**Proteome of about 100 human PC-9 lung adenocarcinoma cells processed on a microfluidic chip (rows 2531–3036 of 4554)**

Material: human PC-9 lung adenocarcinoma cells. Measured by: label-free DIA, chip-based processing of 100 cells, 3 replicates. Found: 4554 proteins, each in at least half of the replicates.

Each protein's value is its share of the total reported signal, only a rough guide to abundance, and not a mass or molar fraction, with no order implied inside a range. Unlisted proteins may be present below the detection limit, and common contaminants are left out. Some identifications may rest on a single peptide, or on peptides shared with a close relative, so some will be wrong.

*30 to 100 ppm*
  ACAP2 – Arf-GAP with coiled-coil, ANK repeat and PH domain-containing protein 2
  ACBD6 – Acyl-CoA-binding domain-containing protein 6
  ACSF2 – Medium-chain acyl-CoA ligase ACSF2, mitochondrial
  ACSL1 – Long-chain-fatty-acid--CoA ligase 1
  ACTR1A – Alpha-centractin
  ACYP2 – Acylphosphatase-2
  ADA – Adenosine deaminase
  AFAP1 – Actin filament-associated protein 1
  AGO1 – Protein argonaute-1
  AIFM2 – Ferroptosis suppressor protein 1
  AKAP1 – A-kinase anchor protein 1, mitochondrial
  AP1G2 – AP-1 complex subunit gamma-like 2
  AP1M1 – AP-1 complex subunit mu-1
  ARAP1 – Arf-GAP with Rho-GAP domain, ANK repeat and PH domain-containing protein 1
  ARF5 – ADP-ribosylation factor 5
  ARFGAP3 – ADP-ribosylation factor GTPase-activating protein 3
  ARHGAP5 – Rho GTPase-activating protein 5
  ARHGEF16 – Rho guanine nucleotide exchange factor 16
  ARMC1 – Armadillo repeat-containing protein 1
  ARRB1 – Beta-arrestin-1
  ASPSCR1 – Tether containing UBX domain for GLUT4
  ATG16L1 – Autophagy-related protein 16-1
  ATP2B1 – Plasma membrane calcium-transporting ATPase 1
  ATP2C1 – Calcium-transporting ATPase type 2C member 1
  ATP5MG – ATP synthase F(0) complex subunit g, mitochondrial
  ATP6V0A1 – V-type proton ATPase 116 kDa subunit a 1
  AVL9 – Late secretory pathway protein AVL9 homolog
  B2M – Beta-2-microglobulin
  BAG5 – BAG family molecular chaperone regulator 5
  BCAT2 – Branched-chain-amino-acid aminotransferase, mitochondrial
  BCL2L13 – Bcl-2-like protein 13
  BPNT2 – Golgi-resident adenosine 3',5'-bisphosphate 3'-phosphatase
  BRAT1 – Integrator complex assembly factor BRAT1
  CAMK2G – Calcium/calmodulin-dependent protein kinase type II subunit gamma
  CBFB – Core-binding factor subunit beta
  CC2D1B – Coiled-coil and C2 domain-containing protein 1B
  CCDC43 – Coiled-coil domain-containing protein 43
  CCDC51 – Mitochondrial potassium channel
  CCDC9B – Coiled-coil domain-containing protein 9B
  CDC123 – Translation initiation factor eIF2 assembly protein
  CDIPT – CDP-diacylglycerol--inositol 3-phosphatidyltransferase
  CDK8/CDK19 – Cyclin-dependent kinase 8
  CETN2 – Centrin-2
  CGN – Cingulin
  CHD3 – Chromodomain-helicase-DNA-binding protein 3
  CIRBP – Cold-inducible RNA-binding protein
  CMTM6 – CKLF-like MARVEL transmembrane domain-containing protein 6
  COPS7A – COP9 signalosome complex subunit 7a
  CTBP2 – C-terminal-binding protein 2
  CYTH2 – Cytohesin-2
  DARS2 – Aspartate--tRNA ligase, mitochondrial
  DDA1 – DET1- and DDB1-associated protein 1
  DECR2 – Peroxisomal 2,4-dienoyl-CoA reductase [(3E)-enoyl-CoA-producing]
  DHRS1 – Dehydrogenase/reductase SDR family member 1
  DLG1 – Disks large homolog 1
  DNAAF10 – Dynein axonemal assembly factor 10
  DNAJC11 – DnaJ homolog subfamily C member 11
  DNAJC3 – DnaJ homolog subfamily C member 3
  DNM3 – Dynamin-3
  DPF2 – Zinc finger protein ubi-d4
  DPP9 – Dipeptidyl peptidase 9
  DUSP23 – Dual specificity protein phosphatase 23
  DUSP3 – Dual specificity protein phosphatase 3
  EDC3 – Enhancer of mRNA-decapping protein 3
  EEFSEC – Selenocysteine-specific elongation factor
  EIF2B2 – Translation initiation factor eIF2B subunit beta
  ELOC – Elongin-C
  ELP1 – Elongator complex protein 1
  ESF1 – ESF1 homolog
  FADD – FAS-associated death domain protein
  FAHD2A – Oxaloacetate tautomerase FAHD2A, mitochondrial
  FAM162A – Protein FAM162A
  FAM98A – Protein FAM98A
  FAR1 – Fatty acyl-CoA reductase 1
  FASTKD2 – FAST kinase domain-containing protein 2, mitochondrial
  FBP1 – Fructose-1,6-bisphosphatase 1
  FDXR – NADPH:adrenodoxin oxidoreductase, mitochondrial
  FOSL1 – Fos-related antigen 1
  GALE – UDP-glucose 4-epimerase
  GATD3 – Glutamine amidotransferase-like class 1 domain-containing protein 3, mitochondrial
  GGA1 – ADP-ribosylation factor-binding protein GGA1
  GINS2 – DNA replication complex GINS protein PSF2
  GMPPA – Mannose-1-phosphate guanylyltransferase regulatory subunit alpha
  GNAI1 – Guanine nucleotide-binding protein G(i) subunit alpha-1
  GNB1 – Guanine nucleotide-binding protein G(I)/G(S)/G(T) subunit beta-1
  GORASP2 – Golgi reassembly-stacking protein 2
  GPX4 – Phospholipid hydroperoxide glutathione peroxidase GPX4
  GSK3A – Glycogen synthase kinase-3 alpha
  GSK3B – Glycogen synthase kinase-3 beta
  GTF2H3 – General transcription factor IIH subunit 3
  GTF3C4 – General transcription factor 3C polypeptide 4
  HEBP2 – Heme-binding protein 2
  HIBADH – 3-hydroxyisobutyrate dehydrogenase, mitochondrial
  HLA-B – HLA class I histocompatibility antigen, B alpha chain
  HMBS – Porphobilinogen deaminase
  HMGCS1 – Hydroxymethylglutaryl-CoA synthase, cytoplasmic
  IBA57 – Iron-sulfur cluster assembly factor IBA57, mitochondrial
  ISOC1 – Isochorismatase domain-containing protein 1
  ISYNA1 – Inositol-3-phosphate synthase 1
  ITGA5 – Integrin alpha-5
  ITPR3 – Inositol 1,4,5-trisphosphate-gated calcium channel ITPR3
  ITPRID2 – Protein ITPRID2
  KDSR – 3-ketodihydrosphingosine reductase
  KGD4 – Alpha-ketoglutarate dehydrogenase component 4
  LACTB – Serine beta-lactamase-like protein LACTB, mitochondrial
  LAMB3 – Laminin subunit beta-3
  LDLR – Low-density lipoprotein receptor
  LINC00479 – Putative uncharacterized protein encoded by LINC00479
  LSG1 – Large subunit GTPase 1 homolog
  LYAR – Cell growth-regulating nucleolar protein
  MAPK14 – Mitogen-activated protein kinase 14
  MAPRE3 – Microtubule-associated protein RP/EB family member 3
  MGAT2 – Alpha-1,6-mannosyl-glycoprotein 2-beta-N-acetylglucosaminyltransferase
  MIPEP – Mitochondrial intermediate peptidase
  MKNK1 – MAP kinase-interacting serine/threonine-protein kinase 1
  MMS19 – MMS19 nucleotide excision repair protein homolog
  MMTAG2 – Multiple myeloma tumor-associated protein 2
  MPZL2 – Myelin protein zero-like protein 2
  MRM3 – rRNA methyltransferase 3, mitochondrial
  MRPL15 – Large ribosomal subunit protein uL15m
  MRPL23 – Large ribosomal subunit protein uL23m
  MRPL3 – Large ribosomal subunit protein uL3m
  MRPL42 – Large ribosomal subunit protein mL42
  MRPS30 – Large ribosomal subunit protein mL65
  MTX2 – Metaxin-2
  MYDGF – Myeloid-derived growth factor
  MYO1D – Unconventional myosin-Id
  MZT2B – Mitotic-spindle organizing protein 2B
  NAGA – Alpha-N-acetylgalactosaminidase
  NDUFB5 – NADH dehydrogenase [ubiquinone] 1 beta subcomplex subunit 5, mitochondrial
  NDUFB8 – NADH dehydrogenase [ubiquinone] 1 beta subcomplex subunit 8, mitochondrial
  NDUFC2 – NADH dehydrogenase [ubiquinone] 1 subunit C2
  NDUFS6 – NADH dehydrogenase [ubiquinone] iron-sulfur protein 6, mitochondrial
  NEK7 – Serine/threonine-protein kinase Nek7
  NEMF – Ribosome quality control complex subunit NEMF
  NIPBL – Nipped-B-like protein
  NOL10 – Nucleolar protein 10
  NOP53 – Ribosome biogenesis protein NOP53
  NRBP1 – Nuclear receptor-binding protein
  NRF1 – Nuclear respiratory factor 1
  NSUN5 – 28S rRNA (cytosine-C(5))-methyltransferase
  NUBP2 – Cytosolic Fe-S cluster assembly factor NUBP2
  NUDT19 – Acyl-coenzyme A diphosphatase NUDT19
  NUP54 – Nucleoporin p54
  NXF1 – Nuclear RNA export factor 1
  PAAF1 – Proteasomal ATPase-associated factor 1
  PALM2AKAP2 – PALM2-AKAP2 fusion protein
  PAPSS1 – Bifunctional 3'-phosphoadenosine 5'-phosphosulfate synthase 1
  PATL1 – Protein PAT1 homolog 1
  PAWR – PRKC apoptosis WT1 regulator protein
  PDPK1/PDPK2P – 3-phosphoinositide-dependent protein kinase 1
  PFKM – ATP-dependent 6-phosphofructokinase, muscle type
  PICALM – Phosphatidylinositol-binding clathrin assembly protein
  PIGK – GPI-anchor transamidase
  PITPNA – Phosphatidylinositol transfer protein alpha isoform
  PLP2 – Proteolipid protein 2
  POLD3 – DNA polymerase delta subunit 3
  POLR1F – DNA-directed RNA polymerase I subunit RPA43
  POMP – Proteasome maturation protein
  PPIC – Peptidyl-prolyl cis-trans isomerase C
  PPM1B – Protein phosphatase 1B
  PPM1F – Protein phosphatase 1F
  PPP2R3A – Serine/threonine-protein phosphatase 2A regulatory subunit B'' subunit alpha
  PPP2R5C – Serine/threonine-protein phosphatase 2A 56 kDa regulatory subunit gamma isoform
  PRCC – Proline-rich protein PRCC
  PRKAA1 – 5'-AMP-activated protein kinase catalytic subunit alpha-1
  PRKAG1 – 5'-AMP-activated protein kinase subunit gamma-1
  PRKCZ – Protein kinase C zeta type
  PRP4K – Serine/threonine-protein kinase PRP4 homolog
  PRPF38B – Pre-mRNA-splicing factor 38B
  PSMB4 – Proteasome subunit beta type-4
  PSMD7 – 26S proteasome non-ATPase regulatory subunit 7
  PTBP3 – Polypyrimidine tract-binding protein 3
  PTDSS2 – Phosphatidylserine synthase 2
  PTRHD1 – Putative peptidyl-tRNA hydrolase PTRHD1
  PUM3 – Pumilio homolog 3
  PURA – Transcriptional activator protein Pur-alpha
  PUS7 – Pseudouridylate synthase 7 homolog
  PXN – Paxillin
  PYCR3 – Pyrroline-5-carboxylate reductase 3
  RAB23 – Ras-related protein Rab-23
  RAB43 – Ras-related protein Rab-43
  RABEP2 – Rab GTPase-binding effector protein 2
  RABGGTA – Geranylgeranyl transferase type-2 subunit alpha
  RABL6 – Rab-like protein 6
  RB1 – Retinoblastoma-associated protein
  RBM12B – RNA-binding protein 12B
  RBM34 – RNA-binding protein 34
  RBM45 – RNA-binding protein 45
  RBMS1 – RNA-binding motif, single-stranded-interacting protein 1
  RBPJ – Recombining binding protein suppressor of hairless
  REEP6 – Receptor expression-enhancing protein 6
  RHOT2 – Mitochondrial Rho GTPase 2
  RIOK1 – Serine/threonine-protein kinase RIO1
  RNASEH2B – Ribonuclease H2 subunit B
  RNASEH2C – Ribonuclease H2 subunit C
  RNF20 – E3 ubiquitin-protein ligase BRE1A
  RPA3 – Replication protein A 14 kDa subunit
  RPL22L1 – Ribosomal protein eL22-like
  RPS17 – Small ribosomal subunit protein eS17
  RRAS – Ras-related protein R-Ras
  RWDD1 – RWD domain-containing protein 1
  SAFB2 – Scaffold attachment factor B2
  SAP30 – Histone deacetylase complex subunit SAP30
  SCAF11 – Protein SCAF11
  SCAMP3 – Secretory carrier-associated membrane protein 3
  SCARB1 – Scavenger receptor class B member 1
  SCFD1 – Sec1 family domain-containing protein 1
  SCYL2 – SCY1-like protein 2
  SDCBP – Syntenin-1
  SEC14L2 – SEC14-like protein 2
  SEC23A – Protein transport protein Sec23A
  SELENOH – Selenoprotein H
  SEPHS2 – Selenide, water dikinase 2
  SETD7 – Histone-lysine N-methyltransferase SETD7
  SH3BP1 – SH3 domain-binding protein 1
  SKIC8 – Superkiller complex protein 8
  SLC5A6 – Sodium-dependent multivitamin transporter
  SMNDC1 – Survival of motor neuron-related-splicing factor 30
  SMPD4 – Sphingomyelin phosphodiesterase 4
  SMPDL3B – Acid sphingomyelinase-like phosphodiesterase 3b
  SPINT1 – Kunitz-type protease inhibitor 1
  SRSF4 – Serine/arginine-rich splicing factor 4
  STAG1 – Cohesin subunit SA-1
  STARD7 – StAR-related lipid transfer protein 7, mitochondrial
  STIM1 – Stromal interaction molecule 1
  STK3 – Serine/threonine-protein kinase 3
  STX8 – Syntaxin-8
  STXBP3 – Syntaxin-binding protein 3
  SYTL4 – Synaptotagmin-like protein 4
  TAF10 – Transcription initiation factor TFIID subunit 10
  TBC1D10A – TBC1 domain family member 10A
  TBC1D23 – TBC1 domain family member 23
  TBC1D4 – TBC1 domain family member 4
  TBL2 – Transducin beta-like protein 2
  TEX264 – Testis-expressed protein 264
  TFCP2 – Alpha-globin transcription factor CP2
  TIMM21 – Mitochondrial import inner membrane translocase subunit Tim21
  TIMM22 – Mitochondrial import inner membrane translocase subunit Tim22
  TIPRL – TIP41-like protein
  TMEM214 – Transmembrane protein 214
  TOM1 – Target of Myb1 membrane trafficking protein
  TOR1A – Torsin-1A
  TRAPPC4 – Trafficking protein particle complex subunit 4
  TRIOBP – TRIO and F-actin-binding protein
  TRIP12 – E3 ubiquitin-protein ligase TRIP12
  TRMT5 – tRNA (guanine(37)-N(1))-methyltransferase
  TSNAX – Translin-associated protein X
  TUBGCP3 – Gamma-tubulin complex component 3
  UBASH3B – Ubiquitin-associated and SH3 domain-containing protein B
  UBE2O – (E3-independent) E2 ubiquitin-conjugating enzyme
  UBE2T – Ubiquitin-conjugating enzyme E2 T
  UBE3A – Ubiquitin-protein ligase E3A
  UEVLD – Ubiquitin-conjugating enzyme E2 variant 3
  UHRF1 – E3 ubiquitin-protein ligase UHRF1
  UQCC1 – Ubiquinol-cytochrome c reductase complex assembly factor 1
  USP40 – Ubiquitin carboxyl-terminal hydrolase 40
  VBP1 – Prefoldin subunit 3
  VPS26B – Vacuolar protein sorting-associated protein 26B
  VPS37D – Vacuolar protein sorting-associated protein 37D
  VRK1 – Serine/threonine-protein kinase VRK1
  WDR26 – WD repeat-containing protein 26
  WDR33 – pre-mRNA 3' end processing protein WDR33
  WDR43 – WD repeat-containing protein 43
  WIPF2 – WAS/WASL-interacting protein family member 2
  XPNPEP1 – Xaa-Pro aminopeptidase 1
  ZNF148 – Zinc finger protein 148
  ZNF598 – E3 ubiquitin-protein ligase ZNF598

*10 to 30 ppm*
  AAMP – Angio-associated migratory cell protein
  ABCD1 – ATP-binding cassette sub-family D member 1
  ACYP1 – Acylphosphatase-1
  ALG13 – UDP-N-acetylglucosamine transferase subunit ALG13
  ALG5 – Dolichyl-phosphate beta-glucosyltransferase
  AMACR – Alpha-methylacyl-CoA racemase
  ARHGAP18 – Rho GTPase-activating protein 18
  ARHGAP29 – Rho GTPase-activating protein 29
  ARL3 – ADP-ribosylation factor-like protein 3
  ASCC3 – Activating signal cointegrator 1 complex subunit 3
  ASNS – Asparagine synthetase [glutamine-hydrolyzing]
  ATP13A1 – Endoplasmic reticulum transmembrane helix translocase
  AUH – Methylglutaconyl-CoA hydratase, mitochondrial
  B4GALT1 – Beta-1,4-galactosyltransferase 1
  BBX – HMG box transcription factor BBX
  BCAR3 – Breast cancer anti-estrogen resistance protein 3
  BCR – Breakpoint cluster region protein
  BICD2 – Protein bicaudal D homolog 2
  BRD2 – Bromodomain-containing protein 2
  C1D – Nuclear nucleic acid-binding protein C1D
  C1GALT1 – Glycoprotein-N-acetylgalactosamine 3-beta-galactosyltransferase 1
  CASP3 – Caspase-3
  CCDC137 – Coiled-coil domain-containing protein 137
  CCDC25 – Coiled-coil domain-containing protein 25
  CD151 – CD151 antigen
  CDC23 – Cell division cycle protein 23 homolog
  CDC42EP1 – Cdc42 effector protein 1
  CENPB – Major centromere autoantigen B
  CEP131 – Centrosomal protein of 131 kDa
  CGAS – Cyclic GMP-AMP synthase
  CHD1L – Chromodomain-helicase-DNA-binding protein 1-like
  CHMP1A – Charged multivesicular body protein 1a
  CLPP – ATP-dependent Clp protease proteolytic subunit, mitochondrial
  COL6A1 – Collagen alpha-1(VI) chain
  COMMD3 – COMM domain-containing protein 3
  COPG2 – Coatomer subunit gamma-2
  COPS5 – COP9 signalosome complex subunit 5
  COX16 – Cytochrome c oxidase assembly protein COX16 homolog, mitochondrial
  CSNK2B – Casein kinase II subunit beta
  CST3 – Cystatin-C
  CTSS – Cathepsin S
  CTU2 – Cytoplasmic tRNA 2-thiolation protein 2
  CWF19L1 – CWF19-like protein 1
  CYB5B – Cytochrome b5 type B
  DAGLB – Diacylglycerol lipase-beta
  DCAF13 – DDB1- and CUL4-associated factor 13
  DCAF16 – DDB1- and CUL4-associated factor 16
  DCUN1D1 – DCN1-like protein 1
  DDX10 – Probable ATP-dependent RNA helicase DDX10
  DHPS – Deoxyhypusine synthase
  DIDO1 – Death-inducer obliterator 1
  DNAJB12 – DnaJ homolog subfamily B member 12
  DNAJB4 – DnaJ homolog subfamily B member 4
  DNAJC5 – DnaJ homolog subfamily C member 5
  DPH5 – Diphthine methyl ester synthase
  DPP7 – Dipeptidyl peptidase 2
  EIF1AD – Probable RNA-binding protein EIF1AD
  EIF4A2 – Eukaryotic initiation factor 4A-II
  EPB41L1 – Band 4.1-like protein 1
  ERCC6L – DNA excision repair protein ERCC-6-like
  ERGIC2 – Endoplasmic reticulum-Golgi intermediate compartment protein 2
  ERGIC3 – Endoplasmic reticulum-Golgi intermediate compartment protein 3
  ERMP1 – Endoplasmic reticulum metallopeptidase 1
  EXOSC1 – Exosome complex component CSL4
  FAM120C – Constitutive coactivator of PPAR-gamma-like protein 2
  FANCI – Fanconi anemia group I protein
  FBXL18 – F-box/LRR-repeat protein 18
  FBXO2 – F-box only protein 2
  FIGNL1 – Fidgetin-like protein 1
  GADD45GIP1 – Large ribosomal subunit protein mL64
  GGA2 – ADP-ribosylation factor-binding protein GGA2
  GGH – Gamma-glutamyl hydrolase
  GLA – Alpha-galactosidase A
  GM2A – Ganglioside GM2 activator
  GOLM1 – Golgi membrane protein 1
  GOLT1B – Vesicle transport protein GOT1B
  GRK2 – Beta-adrenergic receptor kinase 1
  GTF2E2 – Transcription initiation factor IIE subunit beta
  HACD2 – Very-long-chain (3R)-3-hydroxyacyl-CoA dehydratase 2
  HAX1 – HCLS1-associated protein X-1
  HDAC2 – Histone deacetylase 2
  HIBCH – 3-hydroxyisobutyryl-CoA hydrolase, mitochondrial
  HMGA2 – High mobility group protein HMGI-C
  HOOK1 – Protein Hook homolog 1
  HSPA13 – Heat shock 70 kDa protein 13
  HTRA2 – Serine protease HTRA2, mitochondrial
  HTT – Huntingtin
  IGSF8 – Immunoglobulin superfamily member 8
  INTS13 – Integrator complex subunit 13
  IQGAP3 – Ras GTPase-activating-like protein IQGAP3
  ISY1 – Pre-mRNA-splicing factor ISY1 homolog
  KCTD14 – BTB/POZ domain-containing protein KCTD14
  KEAP1 – Kelch-like ECH-associated protein 1
  L3HYPDH – Trans-3-hydroxy-L-proline dehydratase
  LAGE3 – EKC/KEOPS complex subunit LAGE3
  LANCL1 – Glutathione S-transferase LANCL1
  LRRC57 – Leucine-rich repeat-containing protein 57
  LRSAM1 – E3 ubiquitin-protein ligase LRSAM1
  LYSMD2 – LysM and putative peptidoglycan-binding domain-containing protein 2
  LZTFL1 – Leucine zipper transcription factor-like protein 1
  MAP3K20 – Mitogen-activated protein kinase kinase kinase 20
  MCAT – Malonyl-CoA-acyl carrier protein transacylase, mitochondrial
  MCRIP1 – Mapk-regulated corepressor-interacting protein 1
  MEPCE – 7SK snRNA methylphosphate capping enzyme
  MGAT1 – Alpha-1,3-mannosyl-glycoprotein 2-beta-N-acetylglucosaminyltransferase
  MGME1 – Mitochondrial genome maintenance exonuclease 1
  MIA3 – Transport and Golgi organization protein 1 homolog
  MICALL1 – MICAL-like protein 1
  MORC2 – ATPase MORC2
  MPZL1 – Myelin protein zero-like protein 1
  MRGBP – MRG/MORF4L-binding protein
  MRPL28 – Large ribosomal subunit protein bL28m
  MRPL46 – Large ribosomal subunit protein mL46
  MRPS35 – Small ribosomal subunit protein mS35
  MT-ND5 – NADH-ubiquinone oxidoreductase chain 5
  MTIF2 – Translation initiation factor IF-2, mitochondrial
  MTX1 – Metaxin-1
  MYO9B – Unconventional myosin-IXb
  NAA30 – N-alpha-acetyltransferase 30
  NAA40 – N-alpha-acetyltransferase 40
  NCK1 – SH2/SH3 adapter protein NCK1
  NCS1 – Neuronal calcium sensor 1
  NDC1 – Nucleoporin NDC1
  NDUFAF4 – NADH dehydrogenase [ubiquinone] 1 alpha subcomplex assembly factor 4
  NFYB – Nuclear transcription factor Y subunit beta
  NHLRC2 – NHL repeat-containing protein 2
  NIP7 – 60S ribosome subunit biogenesis protein NIP7 homolog
  NOA1 – Nitric oxide-associated protein 1
  NOC4L – Nucleolar complex protein 4 homolog
  NPC1 – NPC intracellular cholesterol transporter 1
  NT5DC1 – 5'-nucleotidase domain-containing protein 1
  NTAN1 – Protein N-terminal asparagine amidohydrolase
  NUP58 – Nucleoporin p58/p45
  OSBPL11 – Oxysterol-binding protein-related protein 11
  OSBPL3 – Oxysterol-binding protein-related protein 3
  OSTF1 – Osteoclast-stimulating factor 1
  PACS1 – Phosphofurin acidic cluster sorting protein 1
  PDIA5 – Protein disulfide-isomerase A5
  PDXK – Pyridoxal kinase
  PHIP – PH-interacting protein
  PITHD1 – PITH domain-containing protein 1
  POLR1B – DNA-directed RNA polymerase I subunit RPA2
  POLR1G – DNA-directed RNA polymerase I subunit RPA34
  POLRMT – DNA-directed RNA polymerase, mitochondrial
  PON2 – Serum paraoxonase/arylesterase 2
  PPFIBP1 – Liprin-beta-1
  PPIL3 – Peptidyl-prolyl cis-trans isomerase-like 3
  PPIL4 – Peptidyl-prolyl cis-trans isomerase-like 4
  PPP2R1B – Serine/threonine-protein phosphatase 2A 65 kDa regulatory subunit A beta isoform
  PPP2R5D – Serine/threonine-protein phosphatase 2A 56 kDa regulatory subunit delta isoform
  PPP6C – Serine/threonine-protein phosphatase 6 catalytic subunit
  PRKAR1B – cAMP-dependent protein kinase type I-beta regulatory subunit
  PRKCD – Protein kinase C delta type
  PRKD2 – Serine/threonine-protein kinase D2
  PTK2B – Protein-tyrosine kinase 2-beta
  PTP4A2/PTP4A1 – Protein tyrosine phosphatase type IVA 2
  PTPN6 – Tyrosine-protein phosphatase non-receptor type 6
  PYCR1 – Pyrroline-5-carboxylate reductase 1, mitochondrial
  PYM1 – Partner of Y14 and mago
  RAB21 – Ras-related protein Rab-21
  RABGAP1 – Rab GTPase-activating protein 1
  RAP1GDS1 – Rap1 GTPase-GDP dissociation stimulator 1
  RBM33 – RNA-binding protein 33
  RCC1L – RCC1-like G exchanging factor-like protein
  REPS1 – RalBP1-associated Eps domain-containing protein 1
  RIF1 – Telomere-associated protein RIF1
  RIN1 – Ras and Rab interactor 1
  RMDN3 – Regulator of microtubule dynamics protein 3
  RP2 – Protein XRP2
  RPF1 – Ribosome production factor 1
  RRP15 – RRP15-like protein
  SAP30BP – SAP30-binding protein
  SARG – Specifically androgen-regulated gene protein
  SCCPDH – Saccharopine dehydrogenase-like oxidoreductase
  SDSL – Serine dehydratase-like
  SEPTIN8 – Septin-8
  SERPINB9 – Serpin B9
  SKP2 – S-phase kinase-associated protein 2
  SLC6A6 – Sodium- and chloride-dependent taurine transporter
  SLC7A11 – Cystine/glutamate transporter
  SMG9 – Nonsense-mediated mRNA decay factor SMG9
  SMU1 – WD40 repeat-containing protein SMU1
  SNCG – Gamma-synuclein
  SNIP1 – Smad nuclear-interacting protein 1
  SNUPN – Snurportin-1
  SNX8 – Sorting nexin-8
  SORD – Sorbitol dehydrogenase
  SPIN1 – Spindlin-1
  SRR – Serine racemase
  SSH3 – Protein phosphatase Slingshot homolog 3
  STK10 – Serine/threonine-protein kinase 10
  STX3 – Syntaxin-3
  STX6 – Syntaxin-6
  SUGP2 – SURP and G-patch domain-containing protein 2
  SULT1A3/SULT1A4 – Sulfotransferase 1A3
  SUZ12 – Polycomb protein SUZ12
  SVIP – Small VCP/p97-interacting protein
  SWAP70 – Switch-associated protein 70
  SYF2 – Pre-mRNA-splicing factor SYF2
  TAOK1 – Serine/threonine-protein kinase TAO1
  TARBP2 – RISC-loading complex subunit TARBP2
  TCAF1 – TRPM8 channel-associated factor 1
  TCF25 – Ribosome quality control complex subunit TCF25
  TFB1M – Dimethyladenosine transferase 1, mitochondrial
  TMA16 – Translation machinery-associated protein 16
  TMEM63A – Mechanosensitive cation channel TMEM63A
  TMX4 – Thioredoxin-related transmembrane protein 4
  TOR1B – Torsin-1B
  TRAPPC1 – Trafficking protein particle complex subunit 1
  TTC19 – Tetratricopeptide repeat protein 19, mitochondrial
  TTC4 – Tetratricopeptide repeat protein 4
  TUSC3 – Dolichyl-diphosphooligosaccharide--protein glycosyltransferase subunit TUSC3
  TXNDC9 – Thioredoxin domain-containing protein 9
  TYMS – Thymidylate synthase
  UBE2J1 – Ubiquitin-conjugating enzyme E2 J1
  UBQLN4 – Ubiquilin-4
  UFSP2 – Ufm1-specific protease 2
  UQCC2 – Ubiquinol-cytochrome c reductase complex assembly factor 2
  USP39 – Ubiquitin carboxyl-terminal hydrolase 39
  USP8 – Ubiquitin carboxyl-terminal hydrolase 8
  UTP20 – Small subunit processome component 20 homolog
  VIPAS39 – Spermatogenesis-defective protein 39 homolog
  VPS33A – Vacuolar protein sorting-associated protein 33A
  VPS45 – Vacuolar protein sorting-associated protein 45
  VPS4B – Vacuolar protein sorting-associated protein 4B
  VPS51 – Vacuolar protein sorting-associated protein 51 homolog
  VWA8 – von Willebrand factor A domain-containing protein 8
  WASH3P/WASH2P – Putative WAS protein family homolog 3
  WASHC5 – WASH complex subunit 5
  WDR55 – WD repeat-containing protein 55
  YIPF5 – Protein YIPF5
  YTHDF3 – YTH domain-containing family protein 3
  ZC3H14 – Zinc finger CCCH domain-containing protein 14
  ZC3H7B – Zinc finger CCCH domain-containing protein 7B
  ZDHHC5 – Palmitoyltransferase ZDHHC5
  ZNF638 – Zinc finger protein 638
  ZNHIT2 – Zinc finger HIT domain-containing protein 2
  ZWINT – Outer kinetochore KNL1 complex subunit ZWINT